## Sirt3, NAD-dependent protein deacetylase sirtuin-3, Mus musculus [Q8R104]

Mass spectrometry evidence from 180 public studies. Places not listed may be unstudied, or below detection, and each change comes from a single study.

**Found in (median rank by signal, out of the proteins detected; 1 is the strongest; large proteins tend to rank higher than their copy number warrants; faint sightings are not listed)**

cardiomyocytes | no. 860 of 3900 (2 studies, 600 to 1100)
left ventricle | no. 1200 of 4800 (5 studies, 760 to 2500)
right ventricle | no. 1300 of 4900 (3 studies, 1000 to 2400)
heart infarct border zone | no. 1200 of 2900 (1 study)
skeletal muscle fibers | no. 1000 of 1800 (1 study)
heart | no. 1600 of 3900 (27 studies, middle half 1300 to 1900)
skeletal muscle | no. 2000 of 5900 (2 studies, 760 to 3100)
brown adipose tissue | no. 1800 of 4500 (10 studies, middle half 1500 to 2100)
hepatocytes | no. 2000 of 4900 (4 studies, 1100 to 2300)
kidney tubules | no. 2300 of 6100 (2 studies, 2200 to 2400)
corpus callosum | no. 2100 of 5100 (2 studies, 1400 to 2900)
soleus muscle | no. 2100 of 4900 (4 studies, 1300 to 2800)
liver | no. 2300 of 5200 (65 studies, middle half 2100 to 2800)
heart left ventricle | no. 2000 of 3500 (4 studies, 780 to 2100)
kidney | no. 2600 of 5500 (16 studies, middle half 2100 to 3000)
midbrain | no. 2600 of 5100 (1 study)
primary hepatocytes | no. 2700 of 4900 (2 studies, 2200 to 3100)
nucleus accumbens | no. 2900 of 5400 (1 study)
left atrium | no. 2900 of 5300 (2 studies, 2700 to 3100)
thalamus | no. 3800 of 8800 (1 study)
right atrium | no. 3100 of 5500 (2 studies, 2600 to 3500)
striatum | no. 3700 of 7800 (3 studies, 2900 to 5700)
embryonic fibroblasts | no. 4100 of 8800 (1 study)
astrocytes | no. 3400 of 6200 (1 study)
adipose tissue | no. 3600 of 6500 (1 study)
cultured hippocampal neurons | no. 3100 of 4400 (1 study)
hypothalamus | no. 3900 of 7100 (2 studies, 3200 to 4500)
hippocampal neurons | no. 4300 of 8000 (1 study)
cortex | no. 3900 of 6700 (1 study)
brain | no. 4000 of 6700 (14 studies, middle half 2800 to 4500)
hematopoietic progenitor cells | no. 4100 of 6600 (1 study)
diaphragm | no. 4000 of 6100 (1 study)
cultured microglia | no. 4300 of 7000 (1 study)
pancreatic islets | no. 5000 of 8500 (2 studies, 4800 to 5200)
hippocampus | no. 4700 of 7300 (5 studies, 3100 to 4900)
IMG microglial cells | no. 5100 of 8300 (1 study)
cerebellum | no. 4700 of 6900 (1 study)
stomach | no. 4900 of 7700 (1 study)
cortical neurons | no. 5300 of 8600 (1 study)
cerebral cortex | no. 4800 of 7000 (3 studies, 3400 to 4800)
subcutaneous adipose tissue | no. 5600 of 8700 (1 study)
primary neurons | no. 6000 of 9200 (1 study)
visceral adipose tissue | no. 5900 of 8700 (1 study)
MIN6 cells | no. 5800 of 8300 (1 study)

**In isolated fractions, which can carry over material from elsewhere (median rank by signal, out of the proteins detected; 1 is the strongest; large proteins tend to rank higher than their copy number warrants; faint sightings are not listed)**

heart, mitochondria | no. 330 of 3000 (1 study)
cerebral cortex, synaptosomes | no. 550 of 8100 (1 study)
heart left ventricle, soluble fraction | no. 1000 of 3800 (1 study)
kidney, nuclear extract | no. 1400 of 7200 (1 study)
liver, cytoplasm | no. 1400 of 6600 (1 study)
liver, nuclear extract | no. 1500 of 6500 (1 study)
hippocampus, cytosol | no. 1700 of 7800 (1 study)
cerebral cortex, cytosol | no. 1700 of 8200 (1 study)
brown adipose tissue, mitochondria | no. 1300 of 4300 (1 study)

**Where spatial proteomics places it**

mitochondrion | liver

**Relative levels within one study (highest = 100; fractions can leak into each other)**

heart 100, kidney 84, liver 80, brain 28, down to stomach 21

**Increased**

voluntary wheel running vs sedentary, male mice at ZT4, in biceps femoris muscle of young mice: 2x (n=3)
voluntary wheel running vs sedentary, male mice at ZT16, in biceps femoris muscle of young mice: 2x (n=3)
voluntary wheel running vs sedentary, female mice at ZT4, in biceps femoris muscle of young mice: 3x (n=3)
voluntary wheel running vs sedentary, female mice at ZT16, in biceps femoris muscle of young mice: 3.2x (n=3)
4 weeks vs 1 week of age, in brain of C57BL/6J mice: 1.7x (n=9)
COX10 knockout vs wild type, in gastrocnemius muscle of adult male mice: 2.7x (n=3)
intermittent time-restricted feeding vs ad libitum feeding, in Bdh1 knockout, in mitochondria isolated from hearts of mice: 1.8x (n=5)
4 weeks vs 1 week of age, in kidney of C57BL/6J mice: 2.8x (n=10)
NPLC0393 vs no NPLC0393, both with CCl4, in liver of male C57BL/6 mice: 1.3x (n=3)
IMT vs vehicle, both on a chow diet, in liver tissue of adult male C57BL/6N mice on a chow diet: 1.5x (n=3)
IMT vs vehicle, both on a high-fat diet, in liver tissue of adult male C57BL/6N mice on a high-fat diet: 1.8x (n=3)
IMT vs vehicle, both on a high-fat diet, in ultrapure mitochondria isolated from liver of adult male C57BL/6N mice on a high-fat diet: 1.6x (n=3)
beta-cell Vps41 knockout vs floxed control, in pancreatic islets of female mice: 2x (n=3)
24 h 2D culture of primary hepatocytes vs whole liver, in primary hepatocytes isolated from liver of adult male C57BL/6NTac mice and 2D-cultured vs liver of adult male C57BL/6NTac mice: 1.7x (n=8)
cold (5 °C) vs thermoneutral (30 °C), 3 weeks, in subcutaneous white adipose tissue of male C57BL/6J mice: 5.3x (n=5)

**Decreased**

Compound 27 Elovl1 inhibitor (7 days) vs vehicle, in membrane fraction of bone marrow cells from INR leukemic mice co-cultured with bone marrow endothelial cells: 2.3x (n=3)
cold (6 °C) for 7 days vs thermoneutrality (30 °C), in crude mitochondrial fraction from brown adipose tissue of adult mice: quantified only in thermoneutral (n=3)
wild-type C. rodentium-attached cells (6 dpi) vs uninfected, in EpCAM+ colonic epithelial cells sorted from distal colon of C57BL/6 mice: 2.4x (n=3)
CRM12 C. rodentium-attached cells (6 dpi) vs uninfected, in EpCAM+ colonic epithelial cells sorted from distal colon of C57BL/6 mice: 2x (n=3)
CrAT and Sirt3 double knockout vs double floxed control, in heart tissue of adult mice: 4.3x (n=2)
heterozygous Chchd10 mutant knock-in vs wild type, in heart tissue of mice: 1.4x (n=4)
AAV wild-type Rbm20 vs PBS, in wild-type mice, in hearts of mice: 1.5x (n=4)
Rbm20-R636Q homozygous (DCM) vs wild type, both given PBS, in hearts of mice: 1.6x (n=4)
Rbm20 P635L knock-in vs wild type, in NP-40 soluble fraction of left ventricles of 14-17 week old mice: 1.6x (n=6)
Rbm20 R636Q knock-in vs wild type, in NP-40 soluble fraction of left ventricles of 14-17 week old mice: 1.8x (n=6)
wild-type Citrobacter rodentium infection vs uninfected, in intestinal epithelial cells isolated from the colon of mice: 1.6x (n=2)
high-fat diet, L-NAME and chronic hypoxia vs standard chow diet, in left ventricle of adult mice: 1.8x (n=5)
CCl4 vs olive oil control, in liver of male C57BL/6 mice: 1.4x (n=3)
hepatocyte Tsc1 knockout with RagA GTP vs wild type, in livers of adult female mice after 24 h fasting: 1.5x (n=4)
IgE and IL-33 vs untreated, in cultured primary mouse mast cells: 2.3x (n=4)
IL-4 and IL-33 vs untreated, in cultured primary mouse mast cells: 2.2x (n=4)
IgE, IL-4 and IL-33 vs untreated, in cultured primary mouse mast cells: 3.4x (n=4)
Pkp2 conditional knockout vs control, in right ventricle of mice: 1.4x (n=5)
high-fat diet, L-NAME and chronic hypoxia vs standard chow diet, in right ventricle of adult mice: 1.7x (n=4)

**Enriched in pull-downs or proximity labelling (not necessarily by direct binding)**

DBT antibody IP vs IgG IP, wild-type mice, in anti-DBT immunoprecipitates from heart lysates of mice: quantified only in DBT IP WT (n=3)

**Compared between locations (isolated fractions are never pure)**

dorsal spinal cord vs dorsal root ganglia, in Mus musculus: 2.3x higher (n=6)
kidney vs brain, in Mus musculus: 1.6x higher (n=2)
pericentric heterochromatin vs whole nuclei, liver, in Mus musculus liver: quantified only in liver nuclei (n=3)
liver vs brain, in Mus musculus: 1.4x higher (n=2)
lung vs kidney, in Mus musculus: quantified only in kidney (n=3)
right atrium vs right ventricle, in heart tissue of mice: 2.3x lower (n=3)